# VIT_11s0052g00290 (60S ribosomal protein L7-4), Vitis vinifera [F6GXJ2]

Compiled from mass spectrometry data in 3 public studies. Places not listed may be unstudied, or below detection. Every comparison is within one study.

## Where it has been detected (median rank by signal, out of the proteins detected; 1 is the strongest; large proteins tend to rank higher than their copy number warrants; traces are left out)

* leaf petiole (Vitis vinifera with Grapevine red blotch virus) — rank 100 of 4000 (1 study)
* leaf petiole — rank 110 of 3900 (1 study)
* berry mesocarp — rank 370 of 1400 (1 study)
* berry skin (Vitis vinifera with Vitis berlandieri with Vitis riparia) — rank 400 of 1000 (1 study)
* berry skin — rank 460 of 1000 (1 study)
* berry skin (Vitis vinifera with Vitis labrusca) — rank 560 of 820 (1 study)
* young leaf (Vitis vinifera with Grapevine red blotch virus) — rank 1100 of 2400 (1 study)
* leaf — rank 1300 of 2900 (1 study)
* young leaf — rank 1200 of 2400 (1 study)
* leaf (Vitis vinifera with Grapevine red blotch virus) — rank 1400 of 3000 (1 study)

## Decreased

* berry mesocarp of Niagara Rosada grapevine; post-veraison vs pre-veraison: 2.4-fold (n=3)
* berry mesocarp of Niagara Rosada grapevine; post-veraison vs veraison: 1.6-fold (n=3)